LOC110258309 – C1q domain-containing protein in Sus scrofa [A0A287BRF1]

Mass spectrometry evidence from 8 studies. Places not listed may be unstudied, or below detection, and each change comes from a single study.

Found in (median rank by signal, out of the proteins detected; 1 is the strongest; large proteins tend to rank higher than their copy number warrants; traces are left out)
- blood serum — #63 of 320 (1 study)
- stomach fundus — #440 of 2400 (1 study)
- lung — #1100 of 6100 (1 study)
- cerebrospinal fluid — #460 of 740 (1 study)
- stomach pylorus — #1200 of 3000 (1 study)
- lung — #2200 of 4600 (1 study)
- distal colon — #1900 of 3200 (1 study)
- cecum — #2100 of 3500 (1 study)
- ileum — #2100 of 3300 (1 study)
- pituitary gland — #3700 of 6400 (1 study)

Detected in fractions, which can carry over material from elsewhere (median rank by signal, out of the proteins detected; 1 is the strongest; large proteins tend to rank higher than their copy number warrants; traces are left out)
- blood plasma, depleted of abundant proteins — #130 of 1100 (1 study)

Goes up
- liver of 3-day-old wild-type piglets | born to hyperglycemic mothers vs born to normoglycemic mothers | 1.7× (n=9)

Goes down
- blood plasma of female Yorkshire pigs depleted of abundant proteins, 36 h into the experiment | abdominal sepsis with early APRV vs sham laparotomy | 1.8× (n=4)